Kirre like nephrin family adhesion molecule 1 (KIRREL1) in Chlorocebus sabaeus

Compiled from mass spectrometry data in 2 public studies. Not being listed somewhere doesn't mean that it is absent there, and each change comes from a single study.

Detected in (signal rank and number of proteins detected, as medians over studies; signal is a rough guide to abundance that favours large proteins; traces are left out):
- Vero E6 cells; #1900 of 6100 (1 study)
- Vero E6 cells (Chlorocebus sabaeus with Severe acute respiratory syndrome coronavirus 2); #2300 of 6100 (1 study)
- COS-7 cells; #2700 of 7900 (1 study)